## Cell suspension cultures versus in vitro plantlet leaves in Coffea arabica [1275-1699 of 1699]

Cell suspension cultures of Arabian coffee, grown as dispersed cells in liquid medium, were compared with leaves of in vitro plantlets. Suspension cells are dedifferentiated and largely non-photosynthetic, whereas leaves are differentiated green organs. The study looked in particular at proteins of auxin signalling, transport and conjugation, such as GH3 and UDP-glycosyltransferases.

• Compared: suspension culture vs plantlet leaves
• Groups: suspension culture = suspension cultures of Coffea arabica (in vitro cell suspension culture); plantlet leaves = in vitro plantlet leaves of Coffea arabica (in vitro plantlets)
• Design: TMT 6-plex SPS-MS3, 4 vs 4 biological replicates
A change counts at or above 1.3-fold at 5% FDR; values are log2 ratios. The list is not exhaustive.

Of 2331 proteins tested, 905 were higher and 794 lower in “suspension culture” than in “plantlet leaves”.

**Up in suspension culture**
• CDP00783 — +0.7
• CDO97356 — +0.7
• CDP04959 — +0.7
• CDP15102 (Selenium-binding protein 1) — +0.7
• CDP19082 (Methionine aminopeptidase 2A) — +0.7
• CDP17205 — +0.7
• CDP16886 (Phosphoglycerate kinase, cytosolic) — +0.7
• CDP11071 (60S ribosomal protein L6-3) — +0.7
• CDP14047 (60S acidic ribosomal protein P0) — +0.7
• CDP06182 (Peroxisomal and mitochondrial division factor 2) — +0.7
• CDP10227 (Eukaryotic translation initiation factor 5A-4) — +0.7
• CDP08539 — +0.7
• CDP11179 (Glycine-rich RNA-binding protein 2, mitochondrial) — +0.7
• CDP01098 — +0.7
• CDO98982 — +0.7
• CDP09013 (Actin-depolymerizing factor 2) — +0.7
• CDP05063 — +0.7
• CDP16255 — +0.7
• CDP13911 (Expansin-A4) — +0.7
• CDP02739 (2-hydroxyacyl-CoA lyase) — +0.7
• CDP12153 (Long chain acyl-CoA synthetase 4) — +0.7
• CDP09040 (Heat shock cognate 70 kDa protein) — +0.7
• CDP03836 — +0.7
• CDP14387 (60S ribosomal protein L7-4) — +0.6
• CDP03407 — +0.6
• CDP05422 — +0.6
• CDP19260 (Protein SGT1 homolog A) — +0.6
• CDP07201 (Nudix hydrolase 3) — +0.6
• CDP01142 (Co-chaperone protein p23-1) — +0.6
• CDP18216 (Thioredoxin O1, mitochondrial) — +0.6
• CDO98063 (Heat shock 70 kDa protein 15) — +0.6
• CDP00021 — +0.6
• CDO98851 (Elongation factor Tu, plastid) — +0.6
• CDO99130 (Pyruvate kinase isozyme A, chloroplastic) — +0.6
• CDP09574 (DNA gyrase subunit B, chloroplastic/mitochondrial) — +0.6
• CDP17074 (Vacuolar protein sorting-associated protein 51 homolog) — +0.6
• CDP19233 (Heat shock protein 90-6, mitochondrial) — +0.6
• CDP09627 (Proteasome subunit beta type-4) — +0.6
• CDP02324 — +0.6
• CDP19299 (Alpha-N-acetylglucosaminidase) — +0.6
• CDP01600 (Probable mannitol dehydrogenase) — +0.6
• CDO96987 (NADH dehydrogenase [ubiquinone] 1 beta subcomplex subunit 9) — +0.6
• CDP08399 — +0.6
• CDP06817 (Probable prefoldin subunit 4) — +0.6
• CDP07208 (ABC transporter E family member 2) — +0.6
• CDP14327 — +0.6
• P54778 (26S proteasome regulatory subunit 6B homolog) from Solanum tuberosum — +0.6
• CDP14259 — +0.6
• CDP05140 (40S ribosomal protein S10-3) — +0.6
• CDP08676 (Dynamin-related protein 5A) — +0.6
• CDP18459 (Glycerophosphodiester phosphodiesterase GDPD6) — +0.6
• CDP06955 (Peptidyl-prolyl cis-trans isomerase CYP71) — +0.6
• CDP16399 — +0.6
• CDP10177 — +0.6
• CDO97946 (eIF-2-alpha kinase GCN2) — +0.6
• CDP02389 — +0.6
• CDP04856 (UDP-glycosyltransferase 91D1) — +0.6
• CDP00781 (Non-functional target of rapamycin complex subunit LST8-2) — +0.6
• CDP09262 — +0.6
• CDO99164 — +0.6
• CDP13863 (ATP synthase subunit delta', mitochondrial) — +0.6
• CDP01751 (Thioredoxin reductase 2) — +0.6
• RUB1 (Ubiquitin-NEDD8-like protein RUB1) from Arabidopsis thaliana — +0.6
• CDP04847 — +0.6
• CDP20306 (Eukaryotic translation initiation factor 3 subunit I) — +0.6
• CDP02830 (Eukaryotic translation initiation factor isoform 4G-1) — +0.6
• CDP02939 (Xylose isomerase) — +0.6
• CDP11603 — +0.6
• CDP01691 (UTP--glucose-1-phosphate uridylyltransferase) — +0.6
• CDP00164 (Uncharacterized protein At4g28440) — +0.6
• CDP06325 (60S ribosomal protein L4-1) — +0.6
• PAC1 (Proteasome subunit alpha type-4) from Petunia hybrida — +0.6
• CDO97969 (Hexokinase-1) — +0.6
• CDP03214 (Vacuolar protein sorting-associated protein 32 homolog 1) — +0.6
• CDP17899 (Chorismate mutase 2) — +0.6
• P80269 (NADH dehydrogenase [ubiquinone] iron-sulfur protein 8, mitochondrial) from Solanum tuberosum — +0.6
• CDP14060 (Probable signal peptidase complex subunit 2) — +0.6
• CDP04260 (Protein ILITYHIA) — +0.6
• CDP18531 (40S ribosomal protein S2-2) — +0.6
• CDP18534 (Binding partner of ACD11 1) — +0.6
• CDP09361 (Phenylalanine--tRNA ligase alpha subunit, cytoplasmic) — +0.6
• CDP01341 (Succinate dehydrogenase subunit 5, mitochondrial) — +0.6
• CDP04172 (Peptide chain release factor PrfB1, chloroplastic) — +0.6
• CDP11965 (TOM1-like protein 3) — +0.6
• CDP05787 (Protein disulfide isomerase-like 5-4) — +0.6
• CDO97860 (40S ribosomal protein S3-3) — +0.6
• CDP04827 (Pleiotropic drug resistance protein 1) — +0.6
• CDO99902 (Diphosphomevalonate decarboxylase 2) — +0.6
• CDP04011 — +0.6
• CDP02332 (COP9 signalosome complex subunit 7) — +0.6
• CDP22149 (Glycine-rich RNA-binding protein GRP1A) — +0.6
• CDO98752 — +0.6
• CDO98105 (Eukaryotic translation initiation factor 3 subunit I) — +0.6
• CDP17645 (NADH--cytochrome b5 reductase 1) — +0.6
• CDP05951 — +0.6
• CDP05088 (Polypyrimidine tract-binding protein homolog 2) — +0.6
• CDP13029 (Probable ADP-ribosylation factor GTPase-activating protein AGD9) — +0.6
• CDO98070 — +0.6
• CDP05070 (Protein BOBBER 1) — +0.6
• TFT4 (14-3-3 protein 4) from Solanum lycopersicum — +0.6
• CDO97932 (Serine/threonine protein phosphatase 2A 55 kDa regulatory subunit B beta isoform) — +0.6
• CDP01169 (Phosphopantothenate--cysteine ligase 2) — +0.6
• CDP07462 (Thioredoxin H-type 1) — +0.6
• CDP14990 (Mitochondrial import inner membrane translocase subunit TIM8) — +0.6
• DRG2 (Developmentally-regulated G-protein 2) from Arabidopsis thaliana — +0.6
• CDP14054 (26S proteasome non-ATPase regulatory subunit 7 homolog A) — +0.6
• CDP17032 (ABC transporter B family member 14) — +0.6
• CDP20490 (Eukaryotic translation initiation factor 2 subunit beta) — +0.6
• CDP00050 — +0.6
• CDP03229 (Mitochondrial-processing peptidase subunit alpha) — +0.6
• CDP08867 — +0.6
• CDP09703 (4-diphosphocytidyl-2-C-methyl-D-erythritol kinase, chloroplastic/chromoplastic) — +0.5
• CDP13915 (Superoxide dismutase) — +0.5
• CDP03948 (Cysteine-rich repeat secretory protein 55) — +0.5
• CDP08675 (Dynamin-related protein 5A) — +0.5
• CDP13663 — +0.5
• CDO97566 (UDP-glucose:glycoprotein glucosyltransferase) — +0.5
• CDO97165 (NADPH-dependent alkenal/one oxidoreductase, chloroplastic) — +0.5
• CDO97910 — +0.5
• MCCA (Methylcrotonoyl-CoA carboxylase subunit alpha, mitochondrial) from Glycine max — +0.5
• CDO99603 (Ran-binding protein M homolog) — +0.5
• CDP18857 (Aspartyl protease family protein At5g10770) — +0.5
• CDO96920 (E3 ubiquitin-protein ligase UPL3) — +0.5
• O24534 (Elongation factor 1-alpha) from Vicia faba — +0.5
• CDO97339 (Probable aldo-keto reductase 1) — +0.5
• CDO97329 (Probable pectin methylesterase CGR2) — +0.5
• CDP09175 — +0.5
• CDO97778 (26S proteasome regulatory subunit 7 homolog A) — +0.5
• CDO99441 — +0.5
• CDP05796 — +0.5
• CDP09698 (Elongation factor 1-beta 2) — +0.5
• CDP12217 — +0.5
• CDO97797 — +0.5
• CDP02029 (Succinate dehydrogenase [ubiquinone] flavoprotein subunit 1, mitochondrial) — +0.5
• CDP04868 (Major allergen Pru ar 1) — +0.5
• CDP16167 — +0.5
• CDP08938 (V-type proton ATPase subunit a1) — +0.5
• CDO98799 (Importin subunit alpha-1b) — +0.5
• ATPA (ATP synthase subunit alpha, mitochondrial) from Glycine max — +0.5
• CDP07449 — +0.5
• CDP07601 — +0.5
• CDP06439 (40S ribosomal protein S4-2) — +0.5
• CDP20647 (60S ribosomal protein L7a-1) — +0.5
• CDO97599 (Uncharacterized protein At5g49945) — +0.5
• CDP13203 (AP-1 complex subunit mu-2) — +0.5
• CDP13978 — +0.5
• CDP00451 (Probable 6-phosphogluconolactonase 3, chloroplastic) — +0.5
• CDP01774 — +0.5
• CDO97200 (Polyadenylate-binding protein 2) — +0.5
• CDP03266 (NADP-dependent malic enzyme) — +0.5
• CDP14844 (Probable aldehyde dehydrogenase) — +0.5
• CDP00642 (Glutamine--tRNA ligase) — +0.5
• CDP03772 (Succinate--CoA ligase) — +0.5
• CDO98031 (Protein disulfide isomerase-like 1-6) — +0.5
• CDP11480 (14-3-3 protein 10) — +0.5
• CDP20508 (Aldehyde dehydrogenase family 7 member B4) — +0.5
• CDP00716 — +0.5
• CDO97352 — +0.5
• CDP14320 (Glutamate dehydrogenase B) — +0.5
• CDP15520 (Mitochondrial Rho GTPase 1) — +0.5
• CDP11183 — +0.5
• CDP14508 — +0.5
• CDP15893 — +0.5
• CDP09157 (Beta-xylosidase/alpha-L-arabinofuranosidase 2) — +0.5
• CDP09783 (Elicitor-responsive protein 3) — +0.5
• CDP14599 (Caltractin) — +0.5
• CDP03083 — +0.5
• CDP04238 (Probable inactive UDP-arabinopyranose mutase 2) — +0.5
• CDP17862 (Proline--tRNA ligase, cytoplasmic) — +0.5
• CDP11617 — +0.5
• CDP18904 (Nitrile-specifier protein 5) — +0.5
• CDP09190 (Peptidyl-prolyl cis-trans isomerase CYP18-3) — +0.5
• CDP10743 — +0.5
• CDP04197 (Probable eukaryotic translation initiation factor 5-1) — +0.5
• CDO97576 (Transmembrane 9 superfamily member 1) — +0.5
• CDP01652 — +0.5
• CDO98879 (Probable aspartic proteinase GIP2) — +0.5
• CDP03270 (Golgin candidate 1) — +0.5
• CDP17960 (Branched-chain-amino-acid aminotransferase-like protein 2) — +0.5
• CDO97575 — +0.5
• CDP00143 — +0.5
• CDP10379 (NADH--cytochrome b5 reductase 1) — +0.5
• CDP04931 (TOM1-like protein 1) — +0.5
• CDP13576 (Phosphoglycerate kinase, cytosolic) — +0.5
• CDP21760 (Deaminated glutathione amidase, chloroplastic/cytosolic) — +0.5
• CDO99234 (Malate dehydrogenase) — +0.5
• CDP15935 — +0.5
• CDP09371 (Dynamin-related protein 1E) — +0.5
• CDP12050 — +0.5
• CDP14244 (YTH domain-containing protein ECT2) — +0.5
• CDO99322 (3-isopropylmalate dehydratase large subunit, chloroplastic) — +0.5
• CDP13003 (AP-1 complex subunit mu-2) — +0.5
• CDP05406 (Probable manganese-transporting ATPase PDR2) — +0.5
• CDP12209 (Plant UBX domain-containing protein 10) — +0.5
• CDP07384 — +0.5
• CDO99629 — +0.5
• CDO97275 (Vacuolar-sorting receptor 3) — +0.5
• CDP11531 (DNA repair RAD52-like protein 1, mitochondrial) — +0.5
• CDP06939 (Cell division cycle protein 48 homolog) — +0.5
• CDP18362 (Phenylalanine--tRNA ligase beta subunit, cytoplasmic) — +0.5
• CDP14668 (Valine--tRNA ligase, chloroplastic/mitochondrial 2) — +0.5
• CDP00008 (Serine/arginine-rich splicing factor RS2Z33) — +0.5
• CDP13268 (T-complex protein 1 subunit epsilon) — +0.5
• CDP03035 (Sucrose synthase) — +0.5
• CDP04036 — +0.4
• CDO99219 — +0.4
• O81983 (Serine--tRNA ligase) from Helianthus annuus — +0.4
• CDO98449 (Protein CASP) — +0.4
• CDO97061 — +0.4
• CDP16532 (Chaperone protein ClpB1) — +0.4
• CDP08197 — +0.4
• CDP15510 (Long chain acyl-CoA synthetase 7, peroxisomal) — +0.4
• P00066 (Cytochrome c) from Nigella damascena — +0.4
• CDP19418 (Mitogen-activated protein kinase kinase kinase 5) — +0.4
• CDP07417 (Filament-like plant protein 4) — +0.4
• CDP08932 (Tetraspanin-3) — +0.4
• CDP14280 (DEAD-box ATP-dependent RNA helicase 37) — +0.4
• CDP02315 (Glycine-rich RNA-binding protein 3, mitochondrial) — +0.4
• CDP03794 (Nuclear transport factor 2) — +0.4
• CDP13679 (Heat shock cognate protein 80) — +0.4
• CDP04484 — +0.4
• CDP07747 (Cathepsin B-like protease 2) — +0.4
• P34783 (Glyceraldehyde-3-phosphate dehydrogenase) from Atriplex nummularia — +0.4
• CDO97386 (Beta-ureidopropionase) — +0.4
• CDP14232 — +0.4
• CDP01950 — +0.4
• CDP17972 — +0.4
• CDP15130 — +0.4
• CDP09110 (Oligouridylate-binding protein 1A) — +0.4
• CDP09007 — +0.4
• CDP11483 (Glucose-6-phosphate isomerase 1, chloroplastic) — +0.4
• CDO98839 (Probable acylpyruvase FAHD1, mitochondrial) — +0.4
• CDP17953 — +0.4
• CDP10719 (60S ribosomal protein L6) — +0.4
• CDP01503 (40S ribosomal protein S6) — +0.4
• CDP02654 (Cysteine desulfurase, mitochondrial) — +0.4
• CDP06749 (Isocitrate dehydrogenase) — +0.4
• CDP15924 — +0.4
• CDP06146 (Subtilisin-like protease SBT5.3) — +0.4
• CDO97223 — +0.4
• GRF1 (14-3-3-like protein GF14-6) from Zea mays — +0.4
• CDP02731 — +0.4
• CDP14036 — +0.4
• CDP06782 (S-adenosylmethionine synthase 3) — +0.4
• CDP15370 (Fructose-bisphosphate aldolase 6, cytosolic) — +0.4
• CDP02786 (T-complex protein 1 subunit epsilon) — +0.4
• CDP07540 — +0.4
• CDP02257 (Uncharacterized protein At5g39570) — +0.4
• CDP14325 (YTH domain-containing protein ECT2) — +0.4
• CDP07353 — +0.4
• CDP05748 (Polyadenylate-binding protein RBP45) — +0.4
• CDP08387 (Small nuclear ribonucleoprotein SmD3b) — +0.4
• CDP05996 (Protein DJ-1 homolog B) — +0.4
• CDP16031 (60S ribosomal protein L27-3) — +0.4
• CDP07714 (Thioredoxin-like protein Clot) — +0.4
• CDP13691 (ER membrane protein complex subunit 8/9 homolog) — +0.4
• CDO98656 (40S ribosomal protein S3a) — +0.4
• CDP09214 (Ran-binding protein 1 homolog a) — +0.4
• CDP00814 (Phosphoglucomutase, cytoplasmic) — +0.4
• GAPC1 (Glyceraldehyde-3-phosphate dehydrogenase GAPC1, cytosolic) from Arabidopsis thaliana — +0.4
• CDP16027 (Gamma aminobutyrate transaminase 3, chloroplastic) — +0.4
• CDP14297 — +0.4
• CDP12854 (26S proteasome non-ATPase regulatory subunit 12 homolog A) — +0.4
• PRO1 (Profilin-1) from Ricinus communis — +0.4
• CDP14675 (Isocitrate lyase) — +0.4
• CDP13661 — +0.4
• CDP19574 — +0.4
• CDP06639 (Eukaryotic translation initiation factor 3 subunit A) — +0.4

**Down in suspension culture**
• CDP14484 (Damage-control phosphatase At2g17340) — -0.8
• GAPN (NADP-dependent glyceraldehyde-3-phosphate dehydrogenase) from Pisum sativum — -0.8
• CDP10310 — -0.7
• CDP01446 — -0.7
• CDP08620 (Pyruvate dehydrogenase E1 component subunit alpha-3, chloroplastic) — -0.7
• CDO99475 — -0.7
• CDP06216 (AIG2-like protein D) — -0.7
• CDP13307 (3-oxoacyl-[acyl-carrier-protein] reductase, chloroplastic) — -0.7
• CDP10929 (L-ascorbate peroxidase T, chloroplastic) — -0.7
• CDP00088 — -0.7
• CDO99172 — -0.7
• CDO97538 — -0.7
• CDP11816 (Peroxisome biogenesis protein 22) — -0.7
• CDP11651 — -0.7
• CDP05068 (Probable pectinesterase/pectinesterase inhibitor 34) — -0.7
• CDP04187 (Biotin carboxyl carrier protein of acetyl-CoA carboxylase, chloroplastic) — -0.7
• rps8 (Small ribosomal subunit protein uS8c) from Coffea arabica — -0.7
• CDP12780 — -0.7
• CDP02648 — -0.7
• CDP15624 (Beta-xylosidase/alpha-L-arabinofuranosidase 2) — -0.7
• CDO97433 — -0.7
• CDP07181 — -0.7
• CDP05304 (Probable calcium-binding protein CML13) — -0.7
• CDP09144 (Alpha-glucan phosphorylase, H isozyme) — -0.7
• CDP01855 — -0.7
• CDO99010 (Peroxiredoxin-2F, mitochondrial) — -0.7
• CDP00952 — -0.7
• CDO99002 (Stem-specific protein TSJT1) — -0.7
• CDP22269 — -0.7
• CDP18734 — -0.7
• CDP20377 (Mitogen-activated protein kinase 3) — -0.7
• CDO98607 — -0.7
• CDP01064 (14-3-3 protein 7) — -0.7
• CDP13960 (Biotin carboxyl carrier protein of acetyl-CoA carboxylase 2, chloroplastic) — -0.7
• CDP15722 (V-type proton ATPase subunit C) — -0.7
• CDP04965 — -0.6
• CDP18792 (Aspartate aminotransferase, chloroplastic) — -0.6
• CDP07745 — -0.6
• CDP06403 — -0.6
• CDO99201 — -0.6
• CDP06637 (Short-chain dehydrogenase TIC 32 B, chloroplastic) — -0.6
• CDP19155 (Outer envelope pore protein 37, chloroplastic) — -0.6
• CDP06485 (LIMR family protein At5g01460) — -0.6
• CDP13158 (WEB family protein At5g16730, chloroplastic) — -0.6
• CDP00757 — -0.6
• VHA-c4 (V-type proton ATPase subunit c4) from Arabidopsis thaliana — -0.6
• CDP20822 (Kunitz trypsin inhibitor 5) — -0.6
• CDP05833 (Probable NAD(P)H dehydrogenase (quinone) FQR1-like 1) — -0.6
• CDP04919 — -0.6
• CDP02102 (Universal stress protein A-like protein) — -0.6
• CDP00913 — -0.6
• CDP13017 (3-O-acetylpapaveroxine carboxylesterase CXE1) — -0.6
• CDP06144 (Ras-related protein RABB1c) — -0.6
• CDP04396 (Calcium-dependent protein kinase 19) — -0.6
• CDO99998 (Serine/threonine protein phosphatase 2A regulatory subunit B''beta) — -0.6
• CDP08886 — -0.6
• CDP19157 (Vacuolar protein sorting-associated protein 20 homolog 2) — -0.6
• CDP15620 — -0.6
• CDO97057 (Cyclase-associated protein 1) — -0.6
• CDP12309 — -0.6
• CDP17223 (Protein TPR1) — -0.6
• CDP06727 (Syntaxin-71) — -0.6
• CDP13034 — -0.6
• CDP03970 — -0.6
• CDP04477 (Fumarylacetoacetase) — -0.6
• CDP00340 — -0.6
• CDP04583 — -0.6
• NAD7 (NADH dehydrogenase [ubiquinone] iron-sulfur protein 2) from Arabidopsis thaliana — -0.6
• CDP16546 (Histidinol dehydrogenase, chloroplastic) — -0.6
• CDP19125 — -0.6
• CDO98229 — -0.6
• CDP14410 (Heterogeneous nuclear ribonucleoprotein 1) — -0.6
• CDP07350 (Probable nucleoredoxin 1-2) — -0.6
• CDO97236 (Alpha-L-fucosidase 2) — -0.6
• CDP09786 (Thaumatin-like protein) — -0.5
• CDP00162 (Carbonic anhydrase, chloroplastic) — -0.5
• CDP18868 — -0.5
• CDO98513 (Calcium-dependent protein kinase 22) — -0.5
• CDP10068 — -0.5
• CDP01980 (Proteasome subunit beta type-1) — -0.5
• CDP02926 (Diacylglycerol kinase 4) — -0.5
• CDP19409 (Ricin B-like lectin R40G3) — -0.5
• CDP04148 (Sister chromatid cohesion 1 protein 4) — -0.5
• CDP10449 — -0.5
• CDO97747 — -0.5
• CDP01240 (Cytochrome P450 81Q32) — -0.5
• CDP05756 — -0.5
• CDP06825 — -0.5
• CDO97478 — -0.5
• CDP15756 — -0.5
• CDP13525 — -0.5
• CDP12591 (Berberine bridge enzyme-like 21) — -0.5
• CDP14238 (Tropinone reductase homolog At2g29150) — -0.5
• CDP08637 (Cytochrome b5) — -0.5
• CDO97623 (Phosphoribosylamine--glycine ligase, chloroplastic) — -0.5
• CDP16738 — -0.5
• CDP08440 — -0.5
• CDP00611 (Alpha-xylosidase 1) — -0.5
• CDP02799 (Allene oxide cyclase 3, chloroplastic) — -0.5
• CDP04411 — -0.5
• CDP04412 — -0.5
• CDP15200 (ATP-citrate synthase alpha chain protein 2) — -0.5
• VHA-B2 (V-type proton ATPase subunit B2) from Arabidopsis thaliana — -0.5
• CDP07376 (Synaptotagmin-2) — -0.5
• CDO98512 (Agmatine deiminase) — -0.5
• CDP16507 (Protein TIC 40, chloroplastic) — -0.5
• CDP15958 (Ras-related protein Rab11D) — -0.5
• CDP08853 (Bifunctional protein FolD 4, chloroplastic) — -0.5
• CDP16585 (Leucine aminopeptidase 2, chloroplastic) — -0.5
• CDP13014 — -0.5
• CDP12126 (Protein STABILIZED1) — -0.5
• CDP00030 — -0.5
• CDP09469 (Nuclear pore complex protein NUP62) — -0.5
• CDP18532 — -0.5
• CDP06388 (Protein FATTY ACID EXPORT 3, chloroplastic) — -0.5
• CDO98034 — -0.5
• CDP02238 (Granule-bound starch synthase 2, chloroplastic/amyloplastic) — -0.5
• PAF1 (Proteasome subunit alpha type-1-A) from Arabidopsis thaliana — -0.5
• CDO99637 (External alternative NAD(P)H-ubiquinone oxidoreductase B2, mitochondrial) — -0.5
• CDP18178 (Phosphoribosylglycinamide formyltransferase, chloroplastic) — -0.5
• CDP14555 (SKP1-like protein 1A) — -0.5
• CDP11182 (Serine hydroxymethyltransferase 4) — -0.4
• CDO99616 (Endonuclease 4) — -0.4
• CDO98745 (Galactokinase) — -0.4
• CDP01771 — -0.4
• CDP13409 (Exocyst complex component SEC10b) — -0.4
• CDP12128 (COP1-interactive protein 1) — -0.4
• CDP05930 (Probable bifunctional methylthioribulose-1-phosphate dehydratase/enolase-phosphatase E1 1) — -0.4
• CDP11707 (Phosphomevalonate kinase, peroxisomal) — -0.4
• SAMS2 (S-adenosylmethionine synthase 2) from Beta vulgaris — -0.4
• CDP09239 (Glucan endo-1,3-beta-glucosidase 9) — -0.4
• CDP09194 (Pyridoxal 5'-phosphate synthase subunit PDX1.3) — -0.4
• CDP08917 (Histone deacetylase complex subunit SAP18) — -0.4
• CDP02809 — -0.4
• CDP14165 (S-formylglutathione hydrolase) — -0.4
• CDP03161 (WD-40 repeat-containing protein MSI4) — -0.4
• CDO99845 — -0.4
• CDP00553 — -0.4
• CDP18758 (Reticulon-like protein B8) — -0.4
• CDP15807 — -0.4
• CDP13019 (3-O-acetylpapaveroxine carboxylesterase CXE2) — -0.4
• CDP06150 (3-hydroxyisobutyryl-CoA hydrolase-like protein 5) — -0.4
• CDO97451 — -0.4
• CDP10132 (Enoyl-[acyl-carrier-protein] reductase) — -0.4
• CDP19530 (4-hydroxy-tetrahydrodipicolinate synthase, chloroplastic) — -0.4
• CDO98629 (Sphingosine-1-phosphate lyase) — -0.4
• SHM4 (Serine hydroxymethyltransferase 4) from Arabidopsis thaliana — -0.4
• CDP01868 (3-dehydroquinate synthase, chloroplastic) — -0.4
• CDP18962 — -0.4
• CDP06248 (Cytochrome P450 98A3) — -0.4
• CDP11494 (Universal stress protein A-like protein) — -0.4
• CDP15196 (S-adenosylmethionine synthase 3) — -0.4
• CDO99063 (Cysteine synthase) — -0.4
• CDP21297 — -0.4
• CDO98630 (Protein REDOX 2) — -0.4
• CDP07952 (protein SLOW GREEN 1, chloroplastic) — -0.4
• CDP01135 (Ras-related protein Rab7) — -0.4